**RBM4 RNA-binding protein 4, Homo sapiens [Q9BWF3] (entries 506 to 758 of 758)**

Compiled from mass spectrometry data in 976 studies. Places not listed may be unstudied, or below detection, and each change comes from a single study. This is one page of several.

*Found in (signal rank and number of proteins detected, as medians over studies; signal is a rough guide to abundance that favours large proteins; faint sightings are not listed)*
- AML cells — rank 2300 of 5800 (4 studies, 1800 to 2800)
- OVCAR-8 cells — rank 2400 of 6300 (2 studies, 1900 to 2800)
- lung tumor — rank 2000 of 4700 (1 study)
- kidney cortex — rank 2300 of 6200 (1 study)
- breast tumor — rank 1800 of 3500 (2 studies, 1500 to 2000)
- 293T cells — rank 2200 of 5400 (2 studies, 720 to 3700)
- cartilage chondrocytes — rank 1700 of 3100 (1 study)
- neuroepithelial stem cells — rank 1700 of 3200 (1 study)
- melanoma — rank 2600 of 7300 (3 studies, 1900 to 4000)
- OCI cells — rank 1600 of 2900 (1 study)
- bone marrow mesenchymal stem cells — rank 1900 of 4000 (1 study)
- leukemic stem/progenitor cells — rank 2700 of 7800 (1 study)
- kidney tubules — rank 2200 of 5000 (1 study)
- anterior lens capsule — rank 2300 of 5500 (1 study)
- glioma stem cells — rank 2300 of 5300 (2 studies, 2100 to 2400)
- Hs 766T cells — rank 1600 of 2700 (1 study)
- skeletal muscle myotubes — rank 1800 of 3400 (2 studies, 1600 to 2000)
- adrenal gland — rank 2200 of 4900 (2 studies, 2000 to 2400)
- NCI-H929 cells — rank 2900 of 8500 (1 study)
- bone marrow mesenchymal progenitor cells — rank 1800 of 3500 (1 study)
- CaOV3 cells — rank 2200 of 5000 (1 study)
- lung microvascular endothelial cells — rank 2100 of 4600 (1 study)
- placental villi (Homo sapiens with Zika virus) — rank 1800 of 3200 (1 study)
- Calu-3 cells (Homo sapiens with Severe acute respiratory syndrome coronavirus 2) — rank 2700 of 7400 (4 studies, 1100 to 4100)
- choroid plexus organoids — rank 2500 of 6300 (1 study)
- hepatic stellate cells — rank 2600 of 6400 (1 study)
- white matter — rank 2700 of 6900 (1 study)
- placental villi — rank 1800 of 3200 (1 study)
- SK-MEL-28 cells — rank 2700 of 7000 (2 studies, 1800 to 3600)
- trophoblast stem cells — rank 2400 of 5200 (2 studies, 1700 to 3000)
- metastatic pancreatic ductal adenocarcinoma tumor — rank 2700 of 7000 (1 study)
- placenta barrier model — rank 2700 of 7000 (1 study)
- jejunal enterocytes — rank 2600 of 6200 (1 study)
- stem cell-derived cardiomyocyte aggregates — rank 2100 of 4000 (1 study)
- 2-cell embryo — rank 2600 of 6100 (1 study)
- intracellular in epithelial cells (Pseudomonas aeruginosa with Homo sapiens) — rank 2100 of 4200 (1 study)
- KURAMOCHI cells — rank 2400 of 5100 (1 study)
- Caco-2 cells — rank 2400 of 5200 (5 studies, 700 to 4500)
- monocyte-derived mature dendritic cells — rank 2100 of 3900 (1 study)
- mature monocyte-derived dendritic cells (Homo sapiens with human herpesvirus 2) — rank 2100 of 3800 (1 study)
- bone marrow stromal stem cells — rank 2100 of 3700 (1 study)
- SCaBER cells — rank 2500 of 5400 (1 study)
- HFFF-TERT fibroblasts (Homo sapiens with human cytomegalovirus) — rank 2600 of 5800 (1 study)
- glioblastoma tumor — rank 1900 of 3100 (1 study)
- mature monocyte-derived dendritic cells — rank 2100 of 3800 (1 study)
- monocyte-derived mature dendritic cells (Homo sapiens with Human alphaherpesvirus 2) — rank 2200 of 3900 (1 study)
- glioblastoma cells — rank 2900 of 6700 (2 studies, 770 to 4900)
- KMS-34 cells — rank 2400 of 4700 (1 study)
- mammary epithelial and breast cancer cell lines — rank 2300 of 4300 (1 study)
- SW1710 cells — rank 1800 of 2500 (1 study)
- coronary artery smooth muscle cells — rank 2200 of 4000 (1 study)
- prostate tumor orthograft (Homo sapiens with Mus musculus) — rank 1900 of 3000 (1 study)
- nasal mucosa — rank 2200 of 4000 (1 study)
- SNU-423 cells — rank 2900 of 6600 (1 study)
- soleus muscle — rank 2700 of 5800 (1 study)
- skull — rank 2600 of 5100 (1 study)
- monocyte-derived mature dendritic cells (Homo sapiens with Human alphaherpesvirus 1) — rank 2300 of 3900 (1 study)
- NBL-S cells — rank 2300 of 3900 (1 study)
- 1321N1 cells — rank 3900 of 11000 (1 study)
- SW1463 cells — rank 3500 of 8600 (1 study)
- entorhinal cortex — rank 2600 of 4800 (1 study)
- MEG-01 cells — rank 3200 of 7300 (2 studies, 3100 to 3300)
- pericytes (Homo sapiens with Severe acute respiratory syndrome coronavirus 2) — rank 3000 of 6500 (1 study)
- pericytes (Homo sapiens with Human immunodeficiency virus 1 with Severe acute respiratory syndrome coronavirus 2) — rank 3000 of 6500 (1 study)
- temporal cortex — rank 2800 of 5300 (1 study)
- C3A cells — rank 2200 of 3400 (1 study)
- colorectal cancer organoid cells — rank 2600 of 4700 (2 studies, 1400 to 3800)
- perirhinal cortex — rank 2700 of 4900 (1 study)
- mature monocyte-derived dendritic cells (Homo sapiens with human herpesvirus 1) — rank 2300 of 3800 (1 study)
- blood neutrophils — rank 2400 of 4100 (5 studies, 1800 to 2600)
- JHOC-5 cells — rank 3200 of 6900 (2 studies, 1800 to 4500)
- iPSC-derived macrophages — rank 3200 of 7200 (2 studies, 1900 to 4600)
- IMR-90 cells — rank 3600 of 8500 (1 study)
- monocyte-derived macrophages — rank 3100 of 6300 (2 studies, 3000 to 3200)
- double-positive cells — rank 3000 of 5800 (1 study)
- urinary bladder — rank 2600 of 4600 (1 study)
- hepatocytes — rank 2800 of 5100 (1 study)
- neurons — rank 3000 of 5800 (1 study)
- right atrium — rank 2900 of 5200 (1 study)
- liver — rank 2800 of 4800 (10 studies, middle half 2100 to 3200)
- pancreatic stellate cells — rank 2600 of 4200 (1 study)
- Calu-3 cells — rank 3500 of 7400 (1 study)
- lymphoma cell lines — rank 3900 of 9100 (1 study)
- lung — rank 3400 of 6700 (4 studies, 810 to 5600)
- U1 cells (Homo sapiens with Human immunodeficiency virus 1) — rank 3300 of 6400 (1 study)
- 293T cells (Homo sapiens with Severe acute respiratory syndrome coronavirus 2) — rank 3600 of 7600 (1 study)
- thoracic aorta — rank 3400 of 6800 (1 study)
- organotypic epidermis — rank 3500 of 6700 (1 study)
- pericytes — rank 3400 of 6500 (1 study)
- bronchoalveolar lavage fluid — rank 2900 of 4600 (1 study)
- Huh7 cells (Homo sapiens with Severe acute respiratory syndrome coronavirus 2) — rank 3700 of 7600 (1 study)
- germinal vesicle oocytes — rank 3400 of 6000 (1 study)
- primary hepatocytes — rank 3200 of 5400 (2 studies, 2900 to 3500)
- skin tumor — rank 3500 of 6500 (1 study)
- hippocampus — rank 2900 of 4200 (3 studies, 2400 to 2900)
- iPSC-derived astrocytes — rank 3700 of 6900 (3 studies, 1700 to 3800)
- telencephalic organoids — rank 3500 of 5900 (1 study)
- D283 Med cells — rank 4600 of 9600 (1 study)
- CD4+CCR6- T cells — rank 3400 of 5000 (1 study)
- myocardium — rank 3800 of 6000 (1 study)
- CA1 region of hippocampus — rank 3700 of 5300 (1 study)
- cancer cell lines — rank 4300 of 7300 (1 study)
- HCCLM3 cells — rank 3900 of 5800 (1 study)
- Huh7 cells (Homo sapiens with SARS coronavirus) — rank 4200 of 6500 (1 study)
- SNU-C5 cells (Homo sapiens with Escherichia coli) — rank 5200 of 9100 (1 study)
- iPSC-derived neural cells — rank 5000 of 8300 (1 study)
- SNU-C5 cells — rank 5100 of 8000 (1 study)
- iPSC-derived neuronal cells — rank 5300 of 7600 (1 study)

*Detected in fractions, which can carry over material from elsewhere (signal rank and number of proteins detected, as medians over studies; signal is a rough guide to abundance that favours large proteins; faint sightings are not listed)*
- HEK293F cells, nucleus — rank 190 of 5100 (1 study)
- HEK293T cells, polyG inclusions — rank 74 of 520 (1 study)
- HEK293T cells, microsomes — rank 310 of 6400 (1 study)
- U2OS cells, microtubule-enriched residue — rank 230 of 2800 (1 study)
- frontal cortex, sarkosyl-insoluble fraction — rank 240 of 2100 (1 study)
- Expi293F cells, ribosomes — rank 120 of 410 (1 study)
- HD-MB03 cells, nucleus — rank 270 of 2200 (1 study)
- rhabdomyosarcoma cells, membranes — rank 410 of 4500 (1 study)
- HEK293 cells, polysome fractions 9-10 — rank 330 of 2900 (1 study)
- HEK293 cells, polysome fractions 11-20 — rank 300 of 2300 (1 study)
- naive pluripotent stem cells, chromatin — rank 480 of 5600 (1 study)
- KBM-7 cells, chromatin — rank 370 of 3200 (1 study)
- HL-60 cells, nucleus — rank 260 of 1300 (1 study)
- KU812 cells, RNA-binding proteome — rank 260 of 1400 (1 study)
- fetal cortex cerebroids, soluble ECM fraction — rank 380 of 2800 (1 study)
- kidney organoids, cellular fraction — rank 460 of 4100 (1 study)
- cerebral cortex, sarkosyl-insoluble fraction — rank 320 of 1800 (1 study)
- MDS-L cells, nucleus — rank 380 of 2400 (1 study)
- kidney organoids, extracellular matrix — rank 490 of 3500 (1 study)
- HEK293 cells, nucleoplasm — rank 510 of 3700 (2 studies, 400 to 620)
- H1299 cells, nuclear inclusions — rank 490 of 3300 (1 study)
- fibroblasts, nucleus — rank 710 of 6600 (1 study)
- BEAS-2B cells, nucleus — rank 540 of 3600 (1 study)
- fibroblasts, nucleus (Homo sapiens with Murine respirovirus) — rank 760 of 6600 (1 study)
- BLaER1 cells, chromatin — rank 710 of 4800 (1 study)
- U2OS cells, nucleus — rank 410 of 1600 (1 study)
- A549 cells, nucleus — rank 410 of 1500 (1 study)
- pancreatic cancer cell lines, nucleus — rank 570 of 2800 (1 study)
- C-33 A cells, cytoplasm — rank 620 of 2300 (1 study)
- HAP1 cells, nucleus — rank 610 of 2100 (1 study)
- HCT116 cells, nucleus — rank 840 of 3500 (3 studies, 730 to 1300)
- iPSC-derived cortical neurons, insoluble fraction — rank 820 of 3200 (1 study)
- PC-3 cells, extracellular vesicles — rank 960 of 3600 (1 study)
- glioblastoma cells, mitochondria-associated membranes — rank 1400 of 7500 (1 study)
- SU-DHL-5 cells, chromatin — rank 950 of 3400 (1 study)
- K562 cells, NP-40-soluble fraction — rank 1200 of 5400 (1 study)
- HBEC34-KT cells, culture medium — rank 1300 of 5000 (1 study)
- LAPC-4 cells, extracellular vesicles — rank 1500 of 5600 (1 study)
- HEK293F cells, cytoplasm — rank 1600 of 5700 (1 study)
- LS1034 cells, culture medium — rank 1600 of 5700 (1 study)
- cerebral cortex, microvessels — rank 1800 of 6100 (1 study)
- angular gyrus, sarkosyl-insoluble fraction — rank 2200 of 7500 (1 study)

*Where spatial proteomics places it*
- nucleus — U2OS cells, NCI-H2009 cells, Flp-In 293 cells, MRC-5 cells, HEK293 cells, iNeurons, CFBE41o- cells

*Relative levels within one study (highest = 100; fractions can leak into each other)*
- autonomic ganglia cancer cell lines 100, endometrium cancer cell lines 96, prostate cancer cell lines 93, esophagus cancer cell lines 90, down to thyroid cancer cells 29
- induced pluripotent stem cells 100, embryoid bodies 99, foreskin fibroblasts 52
- induced pluripotent stem cells 100, HT-29 cells 59, RKO cells 54
- embryonic stem cells 100, embryoid bodies 83, foreskin fibroblasts 52
- embryonic stem cells 100, embryoid bodies 83, foreskin fibroblasts 49
- KG-1a cells 100, SD-1 cells 98, SET-2 cells 98, Kasumi-1 cells 94, down to MOLM-13 cells 47
- stromal vascular fraction 100, adipocytes 51, white adipose tissue 49
- Hep3B cells 100, HLE cells 66, SNU-182 cells 65, Huh7 cells 58, down to PLC/PRF/5 cells 41
- MCF7 cells 100, NCI-H1975 cells 65, Jurkat cells 64, LPS141 cells 64, down to K562 cells 38
- Hep3B cells 100, HLE cells 66, SNU-182 cells 65, PH5CM-LTb1 cells 64, down to PLC/PRF/5 cells 40
- GIN8 cells 100, GIN28 cells 97, astrocytes 94, GIN31 cells 36
- IGROV1 cells 100, A2780 cells 92, JHOC-5 cells 80, NIH:OVCAR-3 cells 80, down to SK-OV-3 cells 42

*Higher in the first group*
- HIV-1 and SARS-CoV-2 co-infection vs mock [primary human brain astrocytes cultured from healthy cortical tissue]: 1.6× (n=3)
- ancestral SARS-CoV-2 (3 days) vs not infected [human Calu-3 lung adenocarcinoma cells]: 1.4× (n=3)
- FBL knockdown vs scrambled control, 96 h [cultured human cells]: 1.3× (n=3)
- gefitinib-resistant HCC827/GR vs parental HCC827 [human HCC827 lung adenocarcinoma cells]: 1.9× (n=3)
- HCMV infection (72 h) vs mock, in wild-type cells [human HFF-1 foreskin fibroblasts]: 1.6× (n=4)
- HCMV infection (72 h) vs mock, in ZAP knockout cells [human HFF-1 foreskin fibroblasts]: 1.7× (n=4)
- iPSC 201B7 vs parental dermal fibroblasts [human induced pluripotent stem cells 201B7 vs human dermal fibroblasts HDF1388 in culture]: quantified only in iPSC (n=3)
- day 7 of differentiation vs day 0 iPSCs [human Ff-I01 iPSCs differentiated into hepatocyte-like cells in 2D culture]: 1.4× (n=3)
- hepatocellular carcinoma tumor vs adjacent non-tumor tissue [liver tissue from patients with hepatocellular carcinoma]: 2.1× (n=124)
- lymphocyte-rich hepatocellular carcinoma vs adjacent normal tissue [formalin-fixed paraffin-embedded liver tissue from patients with hepatocellular carcinoma]: 3.3× (n=13)
- lung tumor vs normal tumor-adjacent tissue [lung tissue of non-small cell lung cancer patients]: 1.6× (n=25)

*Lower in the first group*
- day 70 vs day 0 of differentiation [human cerebral organoids derived from stem cells]: 1.6× (n=4)
- day 120 vs day 0 of differentiation [human cerebral organoids derived from stem cells]: 1.7× (n=4)
- cortical organoids (BrainPhys medium) vs undifferentiated iPSCs [10-week cortical organoids differentiated from human induced pluripotent stem cells vs human induced pluripotent stem cells (UCLiOO017-A-1 line)]: 1.6× (n=3)
- 60 days of differentiation vs undifferentiated stem cells [human neocortex-derived neuroepithelial stem cell cultures]: 1.8× (n=3)
- 90 days of differentiation vs undifferentiated stem cells [human neocortex-derived neuroepithelial stem cell cultures]: 1.7× (n=3)
- 120 days of differentiation vs undifferentiated stem cells [human neocortex-derived neuroepithelial stem cell cultures]: 2.2× (n=2)
- doxycycline induction of GFP-TDP-43 wild type vs uninduced [human HEK-293 cells with a doxycycline-inducible GFP-TDP-43 wild type transgene]: 1.6× (n=4)
- OX40L overexpression vs wild type [human HEK293T cells]: 3.8× (n=4)
- 14 days on 2D polystyrene vs day 0 [CD34-positive hematopoietic stem cells from mobilized peripheral blood of healthy donors, expanded in vitro]: 1.6× (n=4)
- 14 days on 3D PDMS scaffolds vs day 0 [CD34-positive hematopoietic stem cells from mobilized peripheral blood of healthy donors, expanded in vitro]: 1.7× (n=4)
- day 12 of hepatogenic differentiation vs day 0 undifferentiated [human induced pluripotent stem cells undergoing hepatogenic differentiation]: 3.4× (n=4)
- day 12 of HC3X differentiation vs day 0 undifferentiated [human induced pluripotent stem cells undergoing hepatogenic differentiation]: 5.8× (n=4)
- day 20 of HC3X differentiation vs day 0 undifferentiated [human induced pluripotent stem cells undergoing hepatogenic differentiation]: 5.7× (n=4)
- Zika virus infection vs mock, in empty-vector control cells [human Huh7.5 hepatoma cells transduced with lentivirus]: 1.6× (n=4)
- induced hepatocytes vs iPSCs, both control [induced hepatocytes differentiated from human iPSCs in culture vs human induced pluripotent stem cells]: 2.3× (n=5)
- Ngn2-induced neurons (18 days) vs hiPSCs [human hiPSC-derived Ngn2-induced neurons vs human hiPSCs]: 2.4× (n=2)
- day 2 vs day 0 of neuronal differentiation [H9 human embryonic stem cells differentiating into induced neurons by NGN2 induction]: 1.4× (n=2)
- day 4 vs day 0 of neuronal differentiation [H9 human embryonic stem cells differentiating into induced neurons by NGN2 induction]: 1.3× (n=2)
- day 40 neurons vs undifferentiated iPSCs [human iPSC-derived NGN2-induced glial-free excitatory neurons (igNeurons) differentiated from iPSCs]: 2.6× (n=3)
- day 7 of neuronal induction vs undifferentiated iPSCs [human iPSC-derived cells carrying doxycycline-inducible NGN2, cultured feeder-free]: 1.6× (n=3)
- day 14 of neuronal induction vs undifferentiated iPSCs [human iPSC-derived cells carrying doxycycline-inducible NGN2, cultured feeder-free]: 1.7× (n=3)
- day 60 vs day 5 of maturation, wild type [human iPSC-derived cardiomyocytes]: 4× (n=3)
- day 60 vs day 5 of maturation, cTnC D65A mutant [human iPSC-derived cardiomyocytes]: 2.5× (n=3)
- iPSC-derived endothelial cells (day 21) vs undifferentiated iPSCs [human iPSC-derived endothelial cells vs human induced pluripotent stem cells]: 2.3× (n=3)
- day 17 of differentiation vs day 0 [human induced pluripotent stem cells differentiated into keratinocytes in culture]: 1.8× (n=5)
- day 28 of neuronal differentiation vs undifferentiated iPSCs [human KOLF2.1J iPSCs differentiated into neurons in culture]: 1.6× (n=5)
- day 17 of differentiation vs day 0 iPSCs [human Ff-I01 iPSCs differentiated into hepatocyte-like cells in 2D culture]: 1.6× (n=2)
- day 21 of differentiation vs day 0 iPSCs [human Ff-I01 iPSCs differentiated into hepatocyte-like cells in 2D culture]: 2.5× (n=3)
- apical-out suspension culture vs Matrigel culture, both in differentiation medium for 6 days [human jejunal enteroids derived from adult stem cells]: 1.7× (n=4)
- heat shock (0 h recovery) vs mock shock [NP-40-soluble proteins of human K562 cells]: 1.6× (n=3)
- heat shock (1 h recovery) vs mock shock [NP-40-soluble proteins of human K562 cells]: 1.7× (n=3)
- heat shock (2 h recovery) vs mock shock [NP-40-soluble proteins of human K562 cells]: 1.6× (n=3)
- MYLIP knockdown vs non-targeting control [lysosomes isolated by Lyso-IP from human K562 CRISPRi cells (total lysosomal extract)]: 1.5× (n=3)
- ATP6V1E1 knockdown vs non-targeting control [lysosomes isolated by Lyso-IP from human K562 CRISPRi cells (total lysosomal extract)]: 1.9× (n=3)
- compound T (48 h) vs DMSO [human LNCaP cells]: 1.6× (n=3)
- long-term estrogen-deprived (LTED) cells in their own estrogen-free medium vs parental cells in normal medium [human MCF7 breast cancer cells]: 1.6× (n=3)
- long-term estrogen deprivation vs parental regular medium [human MCF7 breast cancer cells]: 1.5× (n=3)
- palbociclib (7 days) vs DMSO, in serum-containing medium [human MDA-MB-231 breast cancer cells]: 1.6× (n=2)
- palbociclib (7 days) vs DMSO, serum-free medium for the last 24 h [human MDA-MB-231 breast cancer cells]: 1.6× (n=3)
- 3D neurosphere culture vs 2D monolayer culture [iPSC-derived neural stem cells from human donors]: 1.5× (n=5)
- wheldone (1 µM, 24 h) vs DMSO [human OVCAR3 ovarian cancer cells]: 1.6× (n=3)
- JWJ-01-306 (3 days) vs DMSO [human pancreatic ductal adenocarcinoma cells]: 1.7× (n=3)
- day 59 duct-like organoids vs day 13 pancreatic progenitors [pancreatic cells differentiated in vitro from human embryonic stem cell line HUES8]: 1.4× (n=3)
- day 18 vs day 0 of neuronal induction, 2D culture [human ReNcell neural stem cells differentiated into neurons]: 1.9× (n=2)
- 10 µM TBBPA vs DMSO (8 days) [in vitro differentiated human SGBS adipocytes]: 1.7× (n=4)
- ST8Sia2 siRNA silencing vs transfection reagent alone, both infected with T. cruzi [human SH-SY5Y neuroblastoma cells infected with Trypanosoma cruzi]: 1.8× (n=3)
- aging vs control [human WI-38 fibroblast cells]: 1.9×

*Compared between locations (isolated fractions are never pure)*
- primary adipocytes vs stromal vascular fraction [Homo sapiens]: 2× lower (n=7)
- nucleus vs cytosol, resting cells [Homo sapiens CD4+ T cells]: 4.6× higher (n=3)
- membrane/organelle fraction vs cytosol, resting cells [Homo sapiens CD4+ T cells]: 2.3× higher (n=3)
- isolated cerebral vessels vs bulk cortical tissue [cortical brain tissue of healthy adult humans]: 2.7× higher (n=4)
- nucleus vs cytoplasm in mock-infected cells [Homo sapiens cultured cells]: 15× higher (n=4)
- epithelium overlying fibroblastic foci vs IPF alveoli [laser-capture microdissected formalin-fixed lung tissue from humans]: 2.3× higher (n=11)
- fibroblastic foci vs IPF alveoli [laser-capture microdissected formalin-fixed lung tissue from humans]: 6.4× higher (n=12)
- fibroblasts vs iPSCs [Homo sapiens]: 1.9× lower (n=3)
- foreskin fibroblasts vs H9 embryonic stem cells [Homo sapiens]: 1.9× lower (n=3)
- foreskin fibroblasts vs HS980 embryonic stem cells [Homo sapiens]: 2× lower (n=3)
- nuclear vs cytoplasmic fraction, mock-infected [Homo sapiens foreskin fibroblasts]: 4.8× higher (n=3)
- nuclear fraction vs cytoplasmic fraction [Homo sapiens HEK293F cells]: 14× higher (n=4)
- HT-29 cells vs iPSCs [Homo sapiens]: 1.7× lower (n=3)
- HUVECs vs iPSCs [Homo sapiens]: 2.5× lower (n=3)
- neurites vs somata, wild-type ZNF804A [Homo sapiens iPSC-derived cortical neurons]: 2.3× lower (n=5)
- CD44-negative GLAST-negative oligodendrocyte-like cells vs CD44-positive GLAST-positive astrocyte-like cells [sorted cells of the IDH1-mutant astrocytoma-derived line LGG275 after growth factor withdrawal]: 2× higher (n=3)
- liver sinusoidal endothelial cells vs hepatocytes [Homo sapiens]: 2.7× higher (n=3)
- nucleus vs cytosol [human neural stem cells]: 1.9× higher (n=4)
- hSYN1::dTomato+ neurons vs SOX2::EGFP+ progenitors at day 40 [Homo sapiens]: 1.6× higher (n=3)
- RKO cells vs iPSCs [Homo sapiens]: 1.8× lower (n=3)
- small membrane-bound remnants vs cell lysate [human SW620 colorectal cancer cells]: quantified only in SW620 lysate (n=3)
- whole adipose tissue vs stromal vascular fraction [Homo sapiens]: 2× lower (n=7)

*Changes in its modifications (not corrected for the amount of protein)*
- K139 acetylation (Q9BWF3): MS-275 (3 µM, 24 h) vs untreated [human HAP1 cells]: 1.4× lower (n=3)
- K139 acetylation (Q9BWF3): KANSL2 knockout vs wild type [human JJN3 multiple myeloma cells]: 1.4× higher (n=4)
- K71 acetylation (Q9BWF3): HDAC3 knockout with catalytically inactive HDAC3 vs wild type [human HAP1 cells]: 1.7× higher (n=3)
- K97 acetylation (Q9BWF3): HDAC3 knockout with catalytically inactive HDAC3 vs wild type [human HAP1 cells]: 1.3× higher (n=3)
- S20 phosphorylation (Q9BWF3): GLP-1 (100 nM) vs buffer with 10 mM glucose [human pancreatic islets from an organ donor]: 3× higher (n=4)
- S331 phosphorylation (Q9BWF3): 10% serum (10 min) vs untreated [human DLD-1 cells]: 22× higher (n=4)
- S86 phosphorylation (Q9BWF3): vincristine vs untreated [human BE(2)-C MYCN-amplified neuroblastoma cells]: 3.2× higher (n=3)
- S86 phosphorylation (Q9BWF3): activation for 18 h vs unstimulated [human Jurkat T cells]: 1.6× higher (n=3)
- S86 phosphorylation (Q9BWF3): cisplatin for 24 h vs untreated, V5-CT45 cells [human OVCAR5 ovarian cancer cells]: 1.7× lower (n=4)
- S86 phosphorylation (Q9BWF3): LB-100 (4 µM, 12 h) vs untreated [human SW-480 colorectal adenocarcinoma cells]: 1.9× higher (n=4)